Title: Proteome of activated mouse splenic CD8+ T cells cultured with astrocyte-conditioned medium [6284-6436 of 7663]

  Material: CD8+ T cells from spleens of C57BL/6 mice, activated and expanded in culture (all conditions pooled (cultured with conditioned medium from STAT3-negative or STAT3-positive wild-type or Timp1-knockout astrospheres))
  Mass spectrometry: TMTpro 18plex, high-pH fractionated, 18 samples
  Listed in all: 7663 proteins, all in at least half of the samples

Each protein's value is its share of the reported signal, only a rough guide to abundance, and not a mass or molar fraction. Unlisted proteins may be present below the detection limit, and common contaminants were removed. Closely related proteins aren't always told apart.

Birc5 [O70201]: 16 ppm; Zdhhc15 [Q8BGJ0]: 16 ppm; Mpzl1 [Q3TEW6]: 16 ppm; Fchsd2 [Q3USJ8]: 16 ppm; Ptp4a1 [Q63739]: 16 ppm; Ebag9 [Q9D0V7]: 16 ppm; Cd68 [P31996]: 16 ppm; Mapda [Q80SY6]: 16 ppm; Pxmp4 [Q9JJW0]: 16 ppm; Wdfy2 [Q8BUB4]: 16 ppm; Qser1 [A0A338P6K9]: 16 ppm; Dhrsx [Q8VBZ0]: 16 ppm; Fbxl8 [Q8CIG9]: 16 ppm; Arl14ep [Q8BIX3]: 16 ppm; Uncharacterized protein C8orf76 homolog (Q9D2X8): 16 ppm; Slfn8 [B1ARD8]: 16 ppm; Pex26/Pkdrej [Q8BGI5]: 16 ppm; Hist2h2aa1/H2ac20/H2aj [Q6GSS7]: 16 ppm; Bckdhb [Q6P3A8]: 16 ppm; Wrn [O09053]: 16 ppm; Ankrd46 [Q8BTZ5]: 16 ppm; Glul [P15105]: 15 ppm; Rasgrp1 [Q9Z1S3]: 15 ppm; Card19 [Q9D1I2]: 15 ppm; Npat [Q8BMA5]: 15 ppm; Mmgt1 [Q8K273]: 15 ppm; Nav3 [Q80TN7]: 15 ppm.
Phactr4 [Q501J7]: 15 ppm; Sh3bp5l [Q99LH9]: 15 ppm; Sh3bp4 [Q921I6]: 15 ppm; Ccpg1 [Q640L3]: 15 ppm; Pank2 [Q7M753]: 15 ppm; Slc25a19 [Q9DAM5]: 15 ppm; Coro2b [Q8BH44]: 15 ppm; Lcmt1 [A0A0U1RNF2]: 15 ppm; Dnajb6 [O54946]: 15 ppm; A630001G21Rik [Q3UTB2]: 15 ppm; Usp33 [Q8R5K2]: 15 ppm; Vps13d [B1ART2]: 15 ppm; Tmem201 [A2A8U2]: 15 ppm; Msl1 [Q6PDM1]: 15 ppm; Znf532 [Q6NXK2]: 15 ppm; Dnajb14 [Q149L6]: 15 ppm; Kdm2b [Q6P1G2]: 15 ppm; Ppp2cb [P62715]: 15 ppm; Ciz1 [Q8VEH2]: 15 ppm; Phaf1 [Q922R1]: 15 ppm; Cox16 [Q9CR63]: 15 ppm; Flvcr1 [B2RXV4]: 15 ppm; Lrif1 [Q8CDD9]: 15 ppm; Maged2 [Q9ER67]: 15 ppm; Tti1 [Q91V83]: 15 ppm; Sell [P18337]: 15 ppm; Fbxo3 [Q9DC63]: 15 ppm.
Wee1 [P47810]: 15 ppm; H2bc21 [Q64524]: 15 ppm; Sirt6 [P59941]: 15 ppm; Lag3 [Q61790]: 15 ppm; Zfp871 [G5E905]: 15 ppm; Tead1 [P30051]: 15 ppm; Stau2 [Q8CJ67]: 15 ppm; Ube2c [Q9D1C1]: 15 ppm; Lrrc42 [Q8R2U7]: 15 ppm; Mtcl2 [E1U8D0]: 15 ppm; Smim26 [Q3V460]: 15 ppm; Snrnp27 [Q8K194]: 15 ppm; Casz1 [Q9CWL2]: 15 ppm; Pla2g6 [P97819]: 15 ppm; Tfap4 [Q9JIZ5]: 15 ppm; Ttbk1 [Q6PCN3]: 15 ppm; Dcaf15 [Q6PFH3]: 15 ppm; Map2k5 [Q9WVS7]: 15 ppm; Ferry3 [Q91YN0]: 15 ppm; Dzip3 [Q7TPV2]: 15 ppm; Lca5 [Q80ST9]: 15 ppm; Med8 [Q9D7W5]: 15 ppm; Ptprcap [Q64697]: 15 ppm; Zfp217 [Q3U0X6]: 15 ppm; Rnf220 [Q6PDX6]: 15 ppm; Znf131 [Q8K3J5]: 15 ppm; Fnbp1l [Q8K012]: 15 ppm.
Trex1 [Q91XB0]: 15 ppm; Angptl2 [Q9R045]: 15 ppm; Mospd2 [Q9CWP6]: 15 ppm; Snrk [Q8VDU5]: 15 ppm; Supt4h1b/Supt4h1a [Q9Z199]: 15 ppm; Fbxl18 [E9PYR1]: 15 ppm; Panx1 [Q9JIP4]: 15 ppm; Tns2 [Q8CGB6]: 15 ppm; Mns1 [Q61884]: 15 ppm; Alg11 [Q3TZM9]: 15 ppm; Slc35d1 [A2AKQ0]: 15 ppm; Chchd1 [Q9CQA6]: 15 ppm; Numbl [O08919]: 15 ppm; Tsr2 [Q8C8T8]: 15 ppm; Jagn1 [Q5XKN4]: 15 ppm; Znf335 [A2A5K6]: 15 ppm; Crem [P27699]: 15 ppm; Depdc1b [Q8BH88]: 15 ppm; Als2cl [Q60I26]: 15 ppm; Lpcat4 [Q6NVG1]: 15 ppm; Mindy1 [Q76LS9]: 15 ppm; Kbtbd4 [Q8R179]: 15 ppm; Uncharacterized protein C3orf38 homolog (Q3TTL0): 15 ppm; Twnk [Q8CIW5]: 15 ppm; Snta1 [Q61234]: 15 ppm; Setd6 [Q9CWY3]: 15 ppm; Nav1 [Q8CH77]: 15 ppm.
Thnsl2 [Q80W22]: 15 ppm; Ppp1r9a [H3BJD6]: 15 ppm; Hikeshi [Q9DD02]: 15 ppm; Ncoa4 [Q5U4H9]: 15 ppm; Tprg1l [Q9DBS2]: 15 ppm; Hus1 [Q8BQY8]: 14 ppm; Rabgap1l [A6H6A9]: 14 ppm; Churc1 [Q6DG52]: 14 ppm; Rex1bd [Q9CYZ6]: 14 ppm; Brwd1 [Q921C3]: 14 ppm; Mpv17l2 [Q8VIK2]: 14 ppm; Dgkd [E9PUQ8]: 14 ppm; Shq1 [Q7TMX5]: 14 ppm; Pias2 [Q8C5D8]: 14 ppm; Lrrcc1 [Q69ZB0]: 14 ppm; Mctp2 [Q5RJH2]: 14 ppm; Hmg20b [Q9Z104]: 14 ppm; Hdac5 [Q9Z2V6]: 14 ppm; Cdc42ep4 [Q9JM96]: 14 ppm; Alkbh7 [Q9D6Z0]: 14 ppm; Cenpi [Q8K1K4]: 14 ppm; Slc35f5 [Q8R314]: 14 ppm; Snx14 [Q8BHY8]: 14 ppm; Timm22 [Q9CQ85]: 14 ppm; Znf512b [Q6PHP4]: 14 ppm; Tmem94 [Q7TSH8]: 14 ppm; Abhd13 [Q80UX8]: 14 ppm.
Mbp [P04370]: 14 ppm; Nsmce1 [Q9D720]: 14 ppm; Ap4s1 [Q9WVL1]: 14 ppm; Tsen54 [Q8C2A2]: 14 ppm; Afmid [Q8K4H1]: 14 ppm; Uncharacterized protein C1orf198 homolog (Q8C3W1): 14 ppm; Cfap410 [Q8C6G1]: 14 ppm; Aggf1 [Q7TN31]: 14 ppm; Tet2 [Q4JK59]: 14 ppm; Mt1 [P02802]: 14 ppm; Acvrl1 [Q61288]: 14 ppm; Ttyh2 [Q3TH73]: 14 ppm; Adat2 [Q6P6J0]: 14 ppm; Usp42 [B2RQC2]: 14 ppm; Lgalsl [Q8VED9]: 14 ppm; Kifc3 [O35231]: 14 ppm; Cox7a2 [P48771]: 14 ppm; Mblac2 [Q8BL86]: 14 ppm.